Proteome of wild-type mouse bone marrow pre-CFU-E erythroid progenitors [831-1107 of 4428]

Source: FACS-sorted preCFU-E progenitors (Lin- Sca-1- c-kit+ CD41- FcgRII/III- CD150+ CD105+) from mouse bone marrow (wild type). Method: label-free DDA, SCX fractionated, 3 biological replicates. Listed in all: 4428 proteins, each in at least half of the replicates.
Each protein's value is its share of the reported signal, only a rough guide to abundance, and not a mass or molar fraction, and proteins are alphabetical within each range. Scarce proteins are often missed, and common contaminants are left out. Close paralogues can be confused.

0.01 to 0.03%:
ATP-binding cassette sub-family F member 2 (Abcf2); Medium-chain specific acyl-CoA dehydrogenase, mitochondrial (Acadm); Cytoplasmic aconitate hydratase (Aco1); Long-chain-fatty-acid--CoA ligase 1 (Acsl1); Acetyl-coenzyme A synthetase 2-like, mitochondrial (Acss1); Acylphosphatase-1 (Acyp1); Activity-dependent neuroprotector homeobox protein (Adnp); ATPase family gene 2 protein homolog A (Afg2a); Protein ELYS (Ahctf1); GTP:AMP phosphotransferase AK3, mitochondrial (Ak3); A-kinase anchor protein 8 (Akap8); Annexin A1 (Anxa1); Annexin A11 (Anxa11); Adenine phosphoribosyltransferase (Aprt); Rho GTPase-activating protein 1 (Arhgap1); Rho GTPase-activating protein 45 (Arhgap45); Rho guanine nucleotide exchange factor 2 (Arhgef2); Actin-related protein 2/3 complex subunit 2 (Arpc2); Actin-related protein 2/3 complex subunit 4 (Arpc4); Actin-related protein 2/3 complex subunit 5 (Arpc5); Arf-GAP with SH3 domain, ANK repeat and PH domain-containing protein 1 (Asap1); Aspartyl/asparaginyl beta-hydroxylase (Asph); ATPase family AAA domain-containing protein 3A (Atad3a); Atlastin-3 (Atl3); ATP synthase F(0) complex subunit g, mitochondrial (Atp5mg); ATP synthase peripheral stalk subunit F6, mitochondrial (Atp5pf); V-type proton ATPase catalytic subunit A (Atp6v1a).
Transcriptional regulator ATRX (Atrx); Pre-mRNA-splicing factor SPF27 (Bcas2); Bleomycin hydrolase (Blmh); BMS1 homolog, ribosome assembly protein (Yeast) (Bms1); Basigin (Bsg); Transcription factor BTF3 homolog 4 (Btf3l4); Tyrosine-protein kinase BTK (Btk); Calumenin (Calu); Calpain-1 catalytic subunit (Capn1); Chromobox protein homolog 1 (Cbx1); Cell division cycle and apoptosis regulator protein 1 (Ccar1); Leukocyte surface antigen CD47 (Cd47); Protein CDV3 (Cdv3); Craniofacial development protein 1 (Cfdp1); Calcium homeostasis endoplasmic reticulum protein (Cherp); Charged multivesicular body protein 4b (Chmp4b); Cytoskeleton-associated protein 5 (Ckap5); Clathrin light chain A (Clta); CCR4-NOT transcription complex subunit 1 (Cnot1); Coatomer subunit gamma-1 (Copg1); COP9 signalosome complex subunit 2 (Cops2); COP9 signalosome complex subunit 3 (Cops3); COP9 signalosome complex subunit 4 (Cops4); Coatomer subunit zeta-1 (Copz1); Coronin-1B (Coro1b); Coronin-1C (Coro1c); Cytochrome c oxidase subunit 5A, mitochondrial (Cox5a).
Cytochrome c oxidase subunit 7A2, mitochondrial (Cox7a2); Cleavage and polyadenylation specificity factor subunit 2 (Cpsf2); Protein CREG1 (Creg1); Crk-like protein (Crkl); Cullin-1 (Cul1); Cytochrome c1, heme protein, mitochondrial (Cyc1); Dynactin subunit 2 (Dctn2); Probable ATP-dependent RNA helicase DDX27 (Ddx27); Protein diaphanous homolog 1 (Diaph1); Exosome complex exonuclease RRP44 (Dis3); DnaJ homolog subfamily B member 1 (Dnajb1); DnaJ homolog subfamily C member 2 (Dnajc2); Dynamin-1-like protein (Dnm1l); Deoxynucleotidyltransferase terminal-interacting protein 2 (Dnttip2); Dedicator of cytokinesis protein 2 (Dock2); Zinc finger protein ubi-d4 (Dpf2); Developmentally-regulated GTP-binding protein 1 (Drg1); Enoyl-CoA hydratase, mitochondrial (Echs1); Proteasome adapter and scaffold protein ECM29 (Ecpas); Eukaryotic translation initiation factor 1 (Eif1); Eukaryotic translation initiation factor 1A, X-chromosomal (Eif1ax); Eukaryotic translation initiation factor 3 subunit K (Eif3k); Eukaryotic translation initiation factor 6 (Eif6); Elongin-B (Elob); Epidermal growth factor receptor substrate 15 (Eps15); Electron transfer flavoprotein-ubiquinone oxidoreductase, mitochondrial (Etfdh); Fatty acid-binding protein 5 (Fabp5).
Constitutive coactivator of PPAR-gamma-like protein 1 (FAM120A); Mitochondrial fission 1 protein (Fis1); Peptidyl-prolyl cis-trans isomerase FKBP8 (Fkbp8); pre-rRNA 2'-O-ribose RNA methyltransferase FTSJ3 (Ftsj3); RNA-binding protein FXR1 (Fxr1); Galactokinase (Galk1); Erythroid transcription factor (Gata1); Transcriptional repressor p66 alpha (Gatad2a); Gem-associated protein 5 (Gemin5); Glutaredoxin-1 (Glrx); Glutaminase kidney isoform, mitochondrial (Gls); Gm20425; Guanine nucleotide-binding protein G(i) subunit alpha-2 (Gnai2); Guanine nucleotide-binding protein G(I)/G(S)/G(T) subunit beta-1 (Gnb1); GTP-binding protein 1 (Gtpbp1); Hydroxyacyl-coenzyme A dehydrogenase, mitochondrial (Hadh); Hematopoietic lineage cell-specific protein (Hcls1); HEAT repeat-containing protein 1 (Heatr1); Hemogen (Hemgn); Very-long-chain 3-oxoacyl-CoA reductase (Hsd17b12); Heat shock 70 kDa protein 14 (Hspa14); Heat shock 70 kDa protein 4L (Hspa4l); E3 ubiquitin-protein ligase HUWE1 (Huwe1); Isoleucine--tRNA ligase, mitochondrial (Iars2); Interleukin enhancer-binding factor 2 (Ilf2); Inositol monophosphatase 1 (Impa1); Phosphatidylinositol 3,4,5-trisphosphate 5-phosphatase 1 (Inpp5d).
Inosine triphosphate pyrophosphatase (Itpa); Isovaleryl-CoA dehydrogenase, mitochondrial (Ivd); Jupiter microtubule associated homolog 2 (Jpt2); Voltage-gated potassium channel subunit beta-2 (Kcnab2); Kinesin-1 heavy chain (Kif5b); Mast/stem cell growth factor receptor Kit (Kit); LIM and SH3 domain protein 1 (Lasp1); Prelamin-A/C (Lmna); Leucine-rich repeat-containing protein 47 (Lrrc47); U6 snRNA-associated Sm-like protein LSm2 (Lsm2); U6 snRNA-associated Sm-like protein LSm5 (Lsm5); U6 snRNA-associated Sm-like protein LSm8 (Lsm8); Luc7-like protein 3 (Luc7l3); Microtubule-associated serine/threonine-protein kinase 4 (Mast4); Methionine adenosyltransferase 2 subunit beta (Mat2b); Malignant T-cell-amplified sequence 1 (Mcts1); Malectin (Mlec); Large ribosomal subunit protein uL13m (Mrpl13); mRNA turnover protein 4 homolog (Mrto4); Metastasis associated 1 (Mta1); Myotrophin (Mtpn); MYG1 exonuclease (Myg1); N-alpha-acetyltransferase 10 (Naa10); N-alpha-acetyltransferase 50 (Naa50); Alpha-soluble NSF attachment protein (Napa); Condensin complex subunit 1 (Ncapd2); NADH dehydrogenase [ubiquinone] 1 alpha subcomplex subunit 10, mitochondrial (Ndufa10).
NADH dehydrogenase [ubiquinone] 1 alpha subcomplex subunit 8 (Ndufa8); NADH dehydrogenase [ubiquinone] 1 alpha subcomplex subunit 9, mitochondrial (Ndufa9); NADH dehydrogenase [ubiquinone] 1 beta subcomplex subunit 10 (Ndufb10); NADH dehydrogenase [ubiquinone] iron-sulfur protein 6, mitochondrial (Ndufs6); Na(+)/H(+) exchange regulatory cofactor NHE-RF1 (Nherf1); MKI67 FHA domain-interacting nucleolar phosphoprotein (Nifk); Omega-amidase NIT2 (Nit2); NAD(P) transhydrogenase, mitochondrial (Nnt); BOS complex subunit NOMO1 (Nomo1); Vesicle-fusing ATPase (Nsf); Cleavage and polyadenylation specificity factor subunit 5 (Nudt21); ADP-sugar pyrophosphatase (Nudt5); Nuclear pore complex protein Nup133 (Nup133); Nuclear pore complex protein Nup153 (Nup153); Nucleoporin 205 (Nup205); Nuclear pore complex protein Nup214 (Nup214); Nuclear pore complex protein Nup50 (Nup50); Nuclear pore complex protein Nup98-Nup96 (Nup98); Nuclear valosin-containing protein-like (Nvl); Optineurin (Optn); Oxysterol-binding protein-related protein 8 (Osbpl8); Osteoclast-stimulating factor 1 (Ostf1); Protein kinase C and casein kinase substrate in neurons protein 2 (Pacsin2); Protein-L-isoaspartate(D-aspartate) O-methyltransferase (Pcmt1); Pyruvate dehydrogenase E1 component subunit alpha, somatic form, mitochondrial (Pdha1); Pescadillo homolog (Pes1); Prefoldin subunit 5 (Pfdn5).
ATP-dependent 6-phosphofructokinase, liver type (Pfkl); PHD finger-like domain-containing protein 5A (Phf5a); PHD finger protein 6 (Phf6); 14 kDa phosphohistidine phosphatase (Phpt1); Phospholipase A-2-activating protein (Plaa); Pleiotropic regulator 1 (Plrg1); Pinin (Pnn); DNA-directed RNA polymerase II subunit RPB2 (Polr2b); Peptidyl-prolyl cis-trans isomerase F, mitochondrial (Ppif); Serine/threonine-protein phosphatase 2A 55 kDa regulatory subunit B alpha isoform (Ppp2r2a); Peroxiredoxin-5, mitochondrial (Prdx5); cAMP-dependent protein kinase type II-beta regulatory subunit (Prkar2b); Protein arginine N-methyltransferase 5 (Prmt5); U4/U6 small nuclear ribonucleoprotein Prp3 (Prpf3); U4/U6 small nuclear ribonucleoprotein Prp31 (Prpf31); U4/U6 small nuclear ribonucleoprotein Prp4 (Prpf4); Pre-mRNA-processing factor 40 homolog A (Prpf40a); Pre-mRNA-processing factor 6 (Prpf6); Phosphoribosyl pyrophosphate synthase-associated protein 2 (Prpsap2); Proteasome subunit beta type-2 (Psmb2); 26S proteasome non-ATPase regulatory subunit 14 (Psmd14); 26S proteasome non-ATPase regulatory subunit 4 (Psmd4); 26S proteasome non-ATPase regulatory subunit 7 (Psmd7); 26S proteasome non-ATPase regulatory subunit 8 (Psmd8); Proteasome assembly chaperone 1 (Psmg1); Paraspeckle component 1 (Pspc1); Pumilio homolog 3 (Pum3).
Pseudouridylate synthase 7 homolog (Pus7); Pyrroline-5-carboxylate reductase 3 (Pycr3); Glycogen phosphorylase, liver form (Pygl); Ras-related protein Rab-1A (Rab1a); Double-strand-break repair protein rad21 homolog (Rad21); DNA repair protein RAD50 (Rad50); mRNA export factor (Rae1); Ran-binding protein 3 (Ranbp3); Ras-related protein Rap-1b (Rap1b); Ribonucleoprotein PTB-binding 1 (Raver1); RNA-binding protein 25 (Rbm25); Replication factor C subunit 2 (Rfc2); Replication factor C subunit 4 (Rfc4); Ribonuclease H2 subunit A (Rnaseh2a); RNA-binding protein with serine-rich domain 1 (Rnps1); RRP12-like protein (Rrp12); Ribosome biogenesis regulatory protein homolog (Rrs1); Deoxynucleoside triphosphate triphosphohydrolase SAMHD1 (Samhd1); U4/U6.U5 tri-snRNP-associated protein 1 (Sart1); Spliceosome associated factor 3, U4/U6 recycling protein (Sart3); Scinderin (Scin); Sterol carrier protein 2 (Scp2); Serine dehydratase-like (Sdsl); Protein SEC13 homolog (Sec13); Protein transport protein Sec31A (Sec31a); Septin-6 (Septin6); Leukocyte elastase inhibitor A (Serpinb1a).
Splicing factor 3B subunit 6 (Sf3b6); Adapter Sh3bgrl (Sh3bgrl); Superkiller complex protein 8 (Skic8); Amino acid transporter heavy chain SLC3A2 (Slc3a2); STE20-like serine/threonine-protein kinase (Slk); SWI/SNF-related matrix-associated actin-dependent regulator of chromatin subfamily D member 2 (Smarcd2); Structural maintenance of chromosomes protein 4 (Smc4); Survival of motor neuron-related-splicing factor 30 (Smndc1); U5 small nuclear ribonucleoprotein 40 kDa protein (Snrnp40); U2 small nuclear ribonucleoprotein A' (Snrpa1); U1 small nuclear ribonucleoprotein C (Snrpc); Small nuclear ribonucleoprotein G (Snrpg); Sorting nexin-1 (Snx1); Sorting nexin-3 (Snx3); Sepiapterin reductase (Spr); Signal recognition particle subunit SRP54 (Srp54); SRSF protein kinase 1 (Srpk1); Stomatin-like protein 2, mitochondrial (Stoml2); Protein SGT1 homolog (Sugt1); Transcription elongation factor SPT6 (Supt6h); Tyrosine-protein kinase SYK (Syk); Symplekin (Sympk); Threonine--tRNA ligase 1, cytoplasmic (Tars1); Tubulin-specific chaperone A (Tbca); Transducin beta-like protein 3 (Tbl3); Transcription elongation regulator 1 (Tcerg1); Thimet oligopeptidase (Thop1).
Mitochondrial import inner membrane translocase subunit Tim8 A (Timm8a1); Mitochondrial import inner membrane translocase subunit Tim9 (Timm9); Transmembrane emp24 domain-containing protein 10 (Tmed10); Mitochondrial import receptor subunit TOM34 (Tomm34); Tumor protein D54 (Tpd52l2); Tripeptidyl-peptidase 2 (Tpp2); Multifunctional methyltransferase subunit TRM112-like protein (Trmt112); Translin (Tsn); Translin-associated protein X (Tsnax); Alpha-taxilin (Txlna); Thioredoxin domain-containing protein 5 (Txndc5); Thioredoxin reductase 1, cytoplasmic (Txnrd1); U2 snRNP-associated SURP motif-containing protein (U2surp); Ubiquitin-like modifier-activating enzyme 6 (Uba6); Ubiquitin-associated protein 2 (Ubap2); Ubiquitin-conjugating enzyme E2 L3 (Ube2l3); NEDD8-conjugating enzyme Ubc12 (Ube2m); Ubiquitin-protein ligase E3A (Ube3a); E3 ubiquitin-protein ligase UBR4 (Ubr4); E3 ubiquitin-protein ligase UHRF1 (Uhrf1); Ubiquitin carboxyl-terminal hydrolase 47 (Usp47); U3 small nucleolar RNA-associated protein 14 homolog A (Utp14a); U3 small nucleolar RNA-associated protein 15 homolog (Utp15); Vesicle-associated membrane protein 5 (Vamp5); Vesicle-associated membrane protein-associated protein A (Vapa); von Willebrand factor A domain-containing protein 5A (Vwa5a); WD repeat and HMG-box DNA-binding protein 1 (Wdhd1).
WD repeat-containing protein 3 (Wdr3); Xaa-Pro aminopeptidase 1 (Xpnpep1); Exportin-5 (Xpo5); X-ray repair cross-complementing protein 5 (Xrcc5); 5'-3' exoribonuclease 2 (Xrn2); Zinc finger CCCH domain-containing protein 18 (Zc3h18); Zinc finger protein 638 (Znf638).